**Chaetomium thermophilum CTHT_0007300 – DM2 domain-containing protein**

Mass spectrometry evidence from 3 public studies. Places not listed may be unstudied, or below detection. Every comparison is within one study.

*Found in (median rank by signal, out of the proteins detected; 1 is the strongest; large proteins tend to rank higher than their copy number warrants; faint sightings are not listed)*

  cultured cells: no. 520 of 5000 (1 study)
  mycelium: no. 880 of 3700 (1 study)

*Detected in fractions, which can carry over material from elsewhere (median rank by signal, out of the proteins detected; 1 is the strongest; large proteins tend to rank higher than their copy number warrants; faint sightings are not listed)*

  cultured cells, high-molecular-weight SEC fractions: no. 540 of 3000 (1 study)